**Amuc_1182, Sulfatase in Akkermansia muciniphila**

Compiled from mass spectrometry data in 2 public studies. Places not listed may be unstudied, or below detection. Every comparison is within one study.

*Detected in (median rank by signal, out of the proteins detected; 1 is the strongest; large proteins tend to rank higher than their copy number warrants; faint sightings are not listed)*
* cultured cells	no. 750 of 1500 (1 study)
* feces (Mus musculus with Bacteroides caecimuris with Akkermansia muciniphila)	no. 2300 of 3900 (1 study)

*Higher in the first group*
* added Akkermansia muciniphila vs Bacteroides caecimuris alone, in control mice [feces of gnotobiotic mice colonized with Bacteroides caecimuris]: quantified only in wild type, +Akkermansia (n=6)